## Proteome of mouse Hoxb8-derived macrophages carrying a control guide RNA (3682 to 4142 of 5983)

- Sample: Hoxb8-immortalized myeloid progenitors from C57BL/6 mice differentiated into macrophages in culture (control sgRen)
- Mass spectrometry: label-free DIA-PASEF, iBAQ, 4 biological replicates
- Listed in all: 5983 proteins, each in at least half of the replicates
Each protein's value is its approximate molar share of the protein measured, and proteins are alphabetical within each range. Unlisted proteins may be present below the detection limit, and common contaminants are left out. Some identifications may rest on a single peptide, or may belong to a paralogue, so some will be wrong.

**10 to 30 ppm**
Symbol,Protein
Aatf,Protein AATF
Abcb10,"ATP-binding cassette sub-family B member 10, mitochondrial"
Abcb8,Mitochondrial potassium channel ATP-binding subunit
Abraxas1,BRCA1-A complex subunit Abraxas 1
Adprm,Manganese-dependent ADP-ribose/CDP-alcohol diphosphatase
Afg1l,AFG1-like ATPase
Aftph,Aftiphilin
Agtrap,Type-1 angiotensin II receptor-associated protein
Ahctf1,Protein ELYS
Ahsa2,Activator of 90 kDa heat shock protein ATPase homolog 2
Alkbh5,RNA demethylase ALKBH5
Ankmy2,Ankyrin repeat and MYND domain-containing protein 2
Anks1,Ankyrin repeat and SAM domain containing 1
Ap5b1,AP-5 complex subunit beta-1
Arhgap24,Rho GTPase activating protein 24
Armcx3,Armadillo repeat-containing X-linked protein 3
Arpc1a,Actin-related protein 2/3 complex subunit 1A
Asf1b,Histone chaperone ASF1B
Aspg,asparaginase
Atg101,Autophagy-related protein 101
Atrx,Transcriptional regulator ATRX
Avl9,Late secretory pathway protein AVL9 homolog
B3galt6,"Beta-1,3-galactosyltransferase 6"
Bach1,Transcription regulator protein BACH1
Bag2,BAG family molecular chaperone regulator 2
Bag4,BAG family molecular chaperone regulator 4
Bcs1l,Mitochondrial chaperone BCS1
Bms1,"BMS1 homolog, ribosome assembly protein (Yeast)"
Bpgm,Bisphosphoglycerate mutase
Bsdc1,BSD domain-containing protein 1
C1galt1,Glycoprotein-N-acetylgalactosamine 3-beta-galactosyltransferase 1
C1galt1c1,C1GALT1-specific chaperone 1
C2cd2l,Phospholipid transfer protein C2CD2L
Capn7,Calpain-7
Castor2,Cytosolic arginine sensor for mTORC1 subunit 2
Cav2,Caveolin-2
Cbr3,Carbonyl reductase [NADPH] 3
Ccdc86,Coiled-coil domain-containing protein 86
Ccnt1,Cyclin-T1
Cd274,Programmed cell death 1 ligand 1
Cdc40,Pre-mRNA-processing factor 17
Cdc42bpb,Serine/threonine-protein kinase MRCK beta
Cdc42ep3,Cdc42 effector protein 3
Cdk7,Cyclin-dependent kinase 7
Cdkn1a,Cyclin-dependent kinase inhibitor 1
Cdkn2c,Cyclin-dependent kinase 4 inhibitor C
Ceacam1,CEA cell adhesion molecule 1
Cebpg,CCAAT/enhancer-binding protein gamma
Cep55,Centrosomal protein of 55 kDa
Ces2c,Acylcarnitine hydrolase
Cfap36,Cilia- and flagella-associated protein 36
Chchd5,Coiled-coil-helix-coiled-coil-helix domain-containing protein 5
Chdh,"Choline dehydrogenase, mitochondrial"
Chlsn,Cholesin
Ciao3,Cytosolic iron-sulfur assembly component 3
Clcn5,H(+)/Cl(-) exchange transporter 5
Clec2d,C-type lectin domain family 2 member D
Cnot10,CCR4-NOT transcription complex subunit 10
Cog6,Conserved oligomeric Golgi complex subunit 6
Cog8,Conserved oligomeric Golgi complex subunit 8
Cox15,Heme A synthase COX15
Crbn,Protein cereblon
Csf2ra,Granulocyte-macrophage colony-stimulating factor receptor subunit alpha
Cst7,Cystatin-F
Ctc1,CST complex subunit CTC1
Ctdnep1,CTD nuclear envelope phosphatase 1
Ctdspl2,CTD small phosphatase-like protein 2
Ctnnb1,Catenin beta-1
Ctr9,RNA polymerase-associated protein CTR9 homolog
Cx3cr1,CX3C chemokine receptor 1
Cxxc1,CXXC-type zinc finger protein 1
Cyfip2,Cytoplasmic FMR1-interacting protein 2
Cyp4v2,Cytochrome P450 4V2
D17h6s53e,Uncharacterized protein C6orf47 homolog
Dapp1,Dual adapter for phosphotyrosine and 3-phosphotyrosine and 3-phosphoinositide
Daxx,Death domain-associated protein 6
Dcaf13,DDB1- and CUL4-associated factor 13
Dcaf5,DDB1- and CUL4-associated factor 5
Dctn5,Dynactin subunit 5
Ddx20,Probable ATP-dependent RNA helicase DDX20
Ddx54,ATP-dependent RNA helicase DDX54
Ddx56,Probable ATP-dependent RNA helicase DDX56
Dennd6a,Protein DENND6A
Derl2,Derlin-2
Derpc,Decreased expression in renal and prostate cancer protein
Dgka,Diacylglycerol kinase alpha
Dhps,Deoxyhypusine synthase
Dmac2,Distal membrane arm assembly complex 2
Dmap1,DNA methyltransferase 1-associated protein 1
Dnaaf5,Dynein axonemal assembly factor 5
Dnajb14,DnaJ homolog subfamily B member 14
Dnmt3a,DNA (cytosine-5)-methyltransferase 3A
Dolpp1,Dolichyldiphosphatase 1
Dph6,Diphthine--ammonia ligase
Dpp8,Dipeptidyl peptidase 8
Dusp12,Dual specificity protein phosphatase 12
Dym,Dymeclin
Ecd,Protein ecdysoneless homolog
Ece1,Endothelin-converting enzyme 1
Edem1,ER degradation-enhancing alpha-mannosidase-like protein 1
Eef1akmt2,EEF1A lysine methyltransferase 2
Egln1,Egl nine homolog 1
Ell,RNA polymerase II elongation factor ELL
Elmod2,ELMO domain-containing protein 2
Engase,Cytosolic endo-beta-N-acetylglucosaminidase
Ercc6l,DNA excision repair protein ERCC-6-like
Eri3,ERI1 exoribonuclease 3
Eya3,Eyes absent homolog
Fads1,Acyl-CoA (8-3)-desaturase
Fam32a,Protein FAM32A
Fam76b,Protein FAM76B
Fars2,"Phenylalanine--tRNA ligase, mitochondrial"
Fbxl15,F-box/LRR-repeat protein 15
Fbxo7,F-box only protein 7
Fcrl2,"Fc receptor-like S, scavenger receptor"
Fcsk,L-fucose kinase
Ferry3,FERRY endosomal RAB5 effector complex subunit 3
Fgd2,"FYVE, RhoGEF and PH domain-containing protein 2"
Fig4,Polyphosphoinositide phosphatase
Fkbpl,FK506-binding protein-like
Flcn,Folliculin
Fmnl3,Formin-like protein 3
Fmo5,Flavin-containing monooxygenase 5
Fntb,Protein farnesyltransferase subunit beta
Fyttd1,UAP56-interacting factor
Gapdhrt,Glyceraldehyde-3-phosphate dehydrogenase
Gba2,Non-lysosomal glucosylceramidase
Gbp7,Guanylate-binding protein 7
Gdpgp1,GDP-D-glucose phosphorylase 1
Get1,Guided entry of tail-anchored proteins factor 1
Gga2,ADP-ribosylation factor-binding protein GGA2
Ggps1,Geranylgeranyl pyrophosphate synthase
Ghdc,GH3 domain-containing protein
Gins1,DNA replication complex GINS protein PSF1
Glce,D-glucuronyl C5-epimerase
Gm50478,"Predicted gene, 50478"
Gnptab,N-acetylglucosamine-1-phosphotransferase subunits alpha/beta
Golm1,Golgi membrane protein 1
Gpat4,Glycerol-3-phosphate acyltransferase 4
Grk6,G protein-coupled receptor kinase
Grpel2,"GrpE protein homolog 2, mitochondrial"
Gtf2e2,General transcription factor IIE subunit 2
Gtf3c2,"General transcription factor IIIC, polypeptide 2, beta"
Gtf3c3,"General transcription factor IIIC, polypeptide 3"
Gtf3c4,General transcription factor 3C polypeptide 4
H2-DMb1,H2-M beta1
Haus3,HAUS augmin-like complex subunit 3
Haus5,HAUS augmin-like complex subunit 5
Haus7,HAUS augmin-like complex subunit 7
Hdac3,Histone deacetylase 3
Hdgfl2,Hepatoma-derived growth factor-related protein 2
Heatr1,HEAT repeat-containing protein 1
Heatr6,HEAT repeat-containing protein 6
Hgh1,Protein HGH1 homolog
Hmg20a,High mobility group protein 20A
Hoxb8,Homeobox protein Hox-B8
Hps5,BLOC-2 complex member HPS5
Htatsf1,17S U2 SnRNP complex component HTATSF1
Iba57,"Iron-sulfur cluster assembly factor IBA57, mitochondrial"
Il2rg,Cytokine receptor common subunit gamma
Il3ra,Interleukin-3 receptor subunit alpha
Imp4,U3 small nucleolar ribonucleoprotein protein IMP4
Impact,Protein IMPACT
Ing4,Inhibitor of growth protein 4
Inpp5b,"Type II inositol 1,4,5-trisphosphate 5-phosphatase"
Ints14,Integrator complex subunit 14
Ints2,Integrator complex subunit 2
Ints7,Integrator complex subunit 7
Irf8,Interferon regulatory factor 8
Ivns1abp,Influenza virus NS1A-binding protein homolog
Kat7,Histone acetyltransferase KAT7
Kdm3b,Lysine-specific demethylase 3B
Kdsr,3-ketodihydrosphingosine reductase
Kifc5b,Kinesin-like protein
Klhdc4,Kelch domain containing 4
Kras,GTPase KRas
Lage3,EKC/KEOPS complex subunit Lage3
Lair1,Leukocyte-associated immunoglobulin-like receptor 1
Lhpp,Phospholysine phosphohistidine inorganic pyrophosphate phosphatase
Lipt2,"Octanoyl-[acyl-carrier-protein]:protein N-octanoyltransferase LIPT2, mitochondrial"
Lmbrd1,Lysosomal cobalamin transport escort protein LMBD1
Lonp2,"Lon protease homolog 2, peroxisomal"
Lrrc8d,Volume-regulated anion channel subunit LRRC8D
Lyrm2,LYR motif-containing protein 2
Macir,Macrophage immunometabolism regulator
Mad2l1bp,MAD2L1-binding protein
Man1a2,"Mannosyl-oligosaccharide 1,2-alpha-mannosidase IB"
Man2a2,Alpha-mannosidase 2x
Map2k6,Dual specificity mitogen-activated protein kinase kinase 6
Map2k7,Dual specificity mitogen-activated protein kinase kinase 7
Map3k2,Mitogen-activated protein kinase kinase kinase 2
Mars2,"Methionine--tRNA ligase, mitochondrial"
Mblac1,Metallo-beta-lactamase domain-containing protein 1
Mboat7,Membrane-bound acylglycerophosphatidylinositol O-acyltransferase MBOAT7
Meak7,MTOR-associated protein MEAK7
Med18,Mediator of RNA polymerase II transcription subunit 18
Mepce,7SK snRNA methylphosphate capping enzyme
Mfge8,Lactadherin
Mfsd5,Molybdate-anion transporter
Mipep,Mitochondrial intermediate peptidase
Mitd1,MIT domain-containing protein 1
Mkln1,Muskelin
Mmp8,Neutrophil collagenase
Mnat1,CDK-activating kinase assembly factor MAT1
Mphosph10,U3 small nucleolar ribonucleoprotein protein MPP10
Mphosph8,M-phase phosphoprotein 8
Mppe1,Metallophosphoesterase 1
Mrpl30,Large ribosomal subunit protein uL30m
Mrpl34,Large ribosomal subunit protein bL34m
Mrtfb,Megakaryoblastic leukemia 2 isoform 3
Msi2,RNA-binding protein Musashi homolog 2
Mt1,Metallothionein-1
Mtmr12,Myotubularin-related protein 12
Mtnd4,NADH-ubiquinone oxidoreductase chain 4
Mtpap,"Poly(A) RNA polymerase, mitochondrial"
Mtrf1l,"Peptide chain release factor 1-like, mitochondrial"
Myo1d,Unconventional myosin-Id
Myo6,Unconventional myosin-VI
Naa12,N-terminal amino-acid N(alpha)-acetyltransferase NatA
Ncbp2as2,RIKEN cDNA 0610012G03 gene
Ncbp3,Nuclear cap-binding protein subunit 3
Ndufaf5,"Arginine-hydroxylase NDUFAF5, mitochondrial"
Nelfe,Negative elongation factor E
Nfam1,NFAT activation molecule 1
Nfxl1,"Nuclear transcription factor, X-box binding-like 1"
Nob1,RNA-binding protein NOB1
Noc2l,Nucleolar complex protein 2 homolog
Nol11,Nucleolar protein 11
Nsa2,Ribosome biogenesis protein NSA2 homolog
Nsmce4a,Non-structural maintenance of chromosomes element 4
Oga,Protein O-GlcNAcase
Orai1,Calcium release-activated calcium channel protein 1
Osbpl1a,Oxysterol-binding protein-related protein 1
Osbpl2,Oxysterol-binding protein-related protein 2
Pank2,"Pantothenate kinase 2, mitochondrial"
Papola,Poly(A) polymerase alpha
Parp12,Protein mono-ADP-ribosyltransferase PARP12
Parvb,Beta-parvin
Patl1,Protein PAT1 homolog 1
Pcif1,mRNA (2'-O-methyladenosine-N(6)-)-methyltransferase
Pex19,Peroxisomal biogenesis factor 19
Phf6,PHD finger protein 6
Pick1,PRKCA-binding protein
Plcb1,"1-phosphatidylinositol 4,5-bisphosphate phosphodiesterase beta-1"
Pltp,Phospholipid transfer protein
Plxnc1,Plexin-C1
Pola2,DNA polymerase alpha subunit B
Ppcs,Phosphopantothenate--cysteine ligase
Ppp4r3a,SMEK homolog 1
Pptc7,Protein phosphatase PTC7 homolog
Prkd2,Serine/threonine-protein kinase D2
Prkx,cAMP-dependent protein kinase catalytic subunit PRKX
Prrc2a,Protein PRRC2A
Prxl2b,Prostamide/prostaglandin F synthase
Psme4,Proteasome activator complex subunit 4
Ptcd2,"Pentatricopeptide repeat-containing protein 2, mitochondrial"
Ptpn22,Tyrosine-protein phosphatase non-receptor type 22
Pum1,Pumilio homolog 1
Pwp2,Periodic tryptophan protein 2 homolog
Q922M7,Ashwin
R3hdm1,R3H domain containing 1
Rab11fip1,RAB11 family interacting protein 1 (class I)
Rabl3,Rab-like protein 3
Ramp1,Receptor activity-modifying protein 1
Rap2a,Ras-related protein Rap-2a
Rb1cc1,RB1-inducible coiled-coil protein 1
Rbm10,RNA-binding protein 10
Rbm28,RNA-binding protein 28
Relch,"RAB11 binding and LisH domain, coiled-coil and HEAT repeat containing"
Retreg1,Reticulophagy regulator 1
Rgcc,Regulator of cell cycle RGCC
Rhbdd1,Rhomboid-related protein 4
Rimoc1,RAB7A-interacting MON1-CCZ1 complex subunit 1
Riok1,Serine/threonine-protein kinase RIO1
Riok3,Serine/threonine-protein kinase RIO3
Rnaseh2a,Ribonuclease H2 subunit A
Rnaseh2b,Ribonuclease H2 subunit B
Rnf113a1,Ring finger protein 113A1
Rnf141,RING finger protein 141
RO60,RNA-binding protein Ro60
Romo1,Reactive oxygen species modulator 1
Rpap3,RNA polymerase II-associated protein 3
Rprd1a,Regulation of nuclear pre-mRNA domain-containing protein 1A
Rps19bp1,Active regulator of SIRT1
Rps6kb1,Ribosomal protein S6 kinase beta-1
Rrp1,Ribosomal RNA processing protein 1 homolog A
Rrp7a,Ribosomal RNA-processing protein 7 homolog A
Rtf1,RNA polymerase-associated protein RTF1 homolog
Rtp4,Receptor-transporting protein 4
Sap30,Histone deacetylase complex subunit SAP30
Sap30bp,SAP30-binding protein
Scamp4,Secretory carrier-associated membrane protein 4
Scimp,SLP adapter and CSK-interacting membrane protein
Selenoo,"Protein adenylyltransferase SelO, mitochondrial"
Serpinb2,"Plasminogen activator inhibitor 2, macrophage"
Serpinb9,Leukocyte elastase inhibitor
Siglec12,Sialic acid-binding Ig-like lectin 12
Slc11a2,Natural resistance-associated macrophage protein 2
Slc25a45,Solute carrier family 25 member 45
Slc29a1,Equilibrative nucleoside transporter 1
Slc35f6,Solute carrier family 35 member F6
Slc39a7,Zinc transporter SLC39A7
Slc4a1ap,"Solute carrier family 4 (anion exchanger), member 1, adaptor protein"
Slc9a1,Sodium/hydrogen exchanger 1
Slco4a1,Solute carrier organic anion transporter family member 4A1
Slfn9,Schlafen family member 9
Smarcal1,SWI/SNF-related matrix-associated actin-dependent regulator of chromatin subfamily A-like protein 1
Smarcd1,SWI/SNF-related matrix-associated actin-dependent regulator of chromatin subfamily D member 1
Smcr8,Guanine nucleotide exchange protein SMCR8
Smg8,Nonsense-mediated mRNA decay factor SMG8
Snip1,Smad nuclear-interacting protein 1
Socs6,Suppressor of cytokine signaling 6
Sorl1,Sortilin-related receptor
Spats2,Spermatogenesis-associated serine-rich protein 2
Spg11,Spatacsin
Stard3,StAR-related lipid transfer protein 3
Stat5b,Signal transducer and activator of transcription 5B
Stx18,Syntaxin-18
Syne1,"Spectrin repeat containing, nuclear envelope 1"
Synj2bp,Synaptojanin-2-binding protein
Tbc1d8b,TBC1 domain family member 8B
Tbl1x,F-box-like/WD repeat-containing protein TBL1X
Tbp,TATA-box-binding protein
Tbpl1,TATA box-binding protein-like 1
Tefm,"Transcription elongation factor, mitochondrial"
Tgoln1,Trans-Golgi network integral membrane protein 1
Tgs1,Trimethylguanosine synthase
Thap11,THAP domain-containing protein 11
Tjp2,Tight junction protein 2
Tk1,"Thymidine kinase, cytosolic"
Tlr4,Toll-like receptor 4
Tma16,Translation machinery-associated protein 16
Tmem209,Transmembrane protein 209
Tmem50b,Transmembrane protein 50B
Tnfrsf26,Tumor necrosis factor receptor superfamily member 26
Tnip3,TNFAIP3-interacting protein 3
Tom1l2,TOM1-like protein 2
Tomm20,Mitochondrial import receptor subunit TOM20 homolog
Trim26,Tripartite motif-containing protein 26
Trim65,E3 ubiquitin-protein ligase TRIM65
Trmt11,tRNA (guanine(10)-N2)-methyltransferase homolog
Trrap,Transformation/transcription domain-associated protein
Ttc7a,Tetratricopeptide repeat protein 7A
Ttl,Tubulin--tyrosine ligase
Tuba8,Tubulin alpha-8 chain
Tubgcp3,Gamma-tubulin complex component 3
Ube2l6,Ubiquitin/ISG15-conjugating enzyme E2 L6
Ube2o,(E3-independent) E2 ubiquitin-conjugating enzyme UBE2O
Uhrf1,E3 ubiquitin-protein ligase UHRF1
Upf2,Regulator of nonsense transcripts 2
Upf3b,UPF3 regulator of nonsense transcripts homolog B (yeast)
Usp10,Ubiquitin carboxyl-terminal hydrolase 10
Utp11,Probable U3 small nucleolar RNA-associated protein 11
Utp14a,U3 small nucleolar RNA-associated protein 14 homolog A
Utp15,U3 small nucleolar RNA-associated protein 15 homolog
Utp18,U3 small nucleolar RNA-associated protein 18 homolog
Utp4,U3 small nucleolar RNA-associated protein 4 homolog
Utp6,U3 small nucleolar RNA-associated protein 6 homolog
Vma12,Vacuolar ATPase assembly protein VMA12
Wbp4,WW domain-binding protein 4
Wdr46,WD repeat-containing protein 46
Wdr74,WD repeat-containing protein 74
Wdtc1,WD and tetratricopeptide repeats protein 1
Wls,Protein wntless homolog
Xxylt1,Xyloside xylosyltransferase 1
Yeats4,YEATS domain-containing protein 4
Yy2,Transcription factor YY2
Zc3h7a,Zinc finger CCCH type containing 7 A
Zfand1,AN1-type zinc finger protein 1
Zfr,Zinc finger RNA-binding protein
Zfyve1,Zinc finger FYVE domain-containing protein 1
Zfyve21,Zinc finger FYVE domain-containing protein 21
Znf512,Zinc finger protein 512

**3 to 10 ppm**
Gene,Protein
Acbd6,Acyl-CoA-binding domain-containing protein 6
Acsf3,"Malonate--CoA ligase ACSF3, mitochondrial"
Ankrd39,Ankyrin repeat domain-containing protein 39
Arhgap31,Rho GTPase-activating protein 31
Arhgef11,Rho guanine nucleotide exchange factor (GEF) 11
Atad2b,"ATPase family, AAA domain containing 2B"
B4galt7,"Beta-1,4-galactosyltransferase 7"
Baz1a,Bromodomain adjacent to zinc finger domain 1A
Ca5b,"Carbonic anhydrase 5B, mitochondrial"
Ccdc90b,"Coiled-coil domain-containing protein 90B, mitochondrial"
Chd8,Chromodomain-helicase-DNA-binding protein 8
Chek2,Serine/threonine-protein kinase Chk2
Cnnm3,Metal transporter CNNM3
Cpd,Carboxypeptidase D
Daam1,Disheveled-associated activator of morphogenesis 1
Ddx27,Probable ATP-dependent RNA helicase DDX27
Ddx3y,ATP-dependent RNA helicase DDX3Y
Dnaaf10,Dynein axonemal assembly factor 10
Dnttip1,Deoxynucleotidyltransferase terminal-interacting protein 1
Dnttip2,Deoxynucleotidyltransferase terminal-interacting protein 2
Dph5,Diphthine methyl ester synthase
Eif1b,Eukaryotic translation initiation factor 1b
Fam20c,Extracellular serine/threonine protein kinase FAM20C
Ftmt,"Ferritin, mitochondrial"
Gde1,Glycerophosphodiester phosphodiesterase 1
Gmeb2,Glucocorticoid modulatory element-binding protein 2
Gpx3,Glutathione peroxidase 3
Hspbap1,HSPB1-associated protein 1
Inpp5f,Phosphatidylinositide phosphatase SAC2
Ints5,Integrator complex subunit 5
Irak2,Interleukin-1 receptor-associated kinase-like 2
Irf4,Interferon regulatory factor 4
Kctd10,BTB/POZ domain-containing adapter for CUL3-mediated RhoA degradation protein 3
Lacc1,Purine nucleoside phosphorylase LACC1
Lbh,Protein LBH
Leng8,Leukocyte receptor cluster (LRC) member 8
Lmtk2,Serine/threonine-protein kinase LMTK2
Lrrc8c,Volume-regulated anion channel subunit LRRC8C
Med7,Mediator of RNA polymerase II transcription subunit 7
Mfn2,Mitofusin-2
Mfsd1,Lysosomal dipeptide transporter MFSD1
Mier1,Mesoderm induction early response protein 1
Mkrn2,E3 ubiquitin-protein ligase makorin-2
Mul1,Mitochondrial ubiquitin ligase activator of NFKB 1
Nde1,Nuclear distribution protein nudE homolog 1
Nipbl,Nipped-B-like protein
Nme7,Nucleoside diphosphate kinase homolog 7
Nmnat1,Nicotinamide/nicotinic acid mononucleotide adenylyltransferase 1
Noc4l,Nucleolar complex protein 4 homolog
Nop53,Ribosome biogenesis protein NOP53
Pdrg1,p53 and DNA damage-regulated protein 1
Pik3r6,Phosphoinositide 3-kinase regulatory subunit 6
Pola1,DNA polymerase alpha catalytic subunit
Ppp4r3b,Serine/threonine-protein phosphatase 4 regulatory subunit 3B
Prim1,DNA primase small subunit
Prim2,DNA primase large subunit
Prpf39,Pre-mRNA processing factor 39
Ptrh1,Probable peptidyl-tRNA hydrolase
Qsox2,Sulfhydryl oxidase 2
Qtrt1,Queuine tRNA-ribosyltransferase catalytic subunit 1
Rbm43,RNA-binding protein 43
Rit1,GTP-binding protein Rit1
Rnf214,RING finger protein 214
Rnf34,E3 ubiquitin-protein ligase RNF34
Rogdi,Protein rogdi homolog
Selenos,Selenoprotein S
Sepsecs,O-phosphoseryl-tRNA(Sec) selenium transferase
Slc12a7,Solute carrier family 12 member 7
Slc23a2,Solute carrier family 23 member 2
Snx11,Sorting nexin-11
Stk11ip,Serine/threonine-protein kinase 11-interacting protein
Taf10,Transcription initiation factor TFIID subunit 10
Tvp23b,Golgi apparatus membrane protein TVP23 homolog B
Ubac1,Ubiquitin-associated domain-containing protein 1
Ubr7,Putative E3 ubiquitin-protein ligase UBR7
Uros,Uroporphyrinogen-III synthase
Usf1,Upstream stimulatory factor 1
Uxt,Protein UXT
Wdr13,WD repeat-containing protein 13
Wdr6,tRNA (34-2'-O)-methyltransferase regulator WDR6
Wdr75,WD repeat-containing protein 75
Whr1,Winged helix repair factor 1
Yipf3,Protein YIPF3
Ythdc1,YTH domain-containing protein 1
Zbed5,Coiled-coil-helix-coiled-coil-helix domain containing 2-like
Zc3h4,Zinc finger CCCH-type containing 4
Zmynd8,"Zinc finger, MYND-type containing 8"
Znf830,Zinc finger protein 830